# Chlorocebus sabaeus Protein lin-7 homolog (LIN7C)

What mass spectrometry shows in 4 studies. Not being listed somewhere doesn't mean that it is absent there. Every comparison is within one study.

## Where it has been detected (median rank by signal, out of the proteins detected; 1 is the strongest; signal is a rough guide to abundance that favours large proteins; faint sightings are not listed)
  Vero E6 cells — #1400 of 5100 (2 studies, 440 to 2300)
  Vero E6 cells (Chlorocebus sabaeus with Severe acute respiratory syndrome coronavirus 2) — #1300 of 4400 (3 studies, 660 to 2200)
  COS-7 cells — #2300 of 7900 (1 study)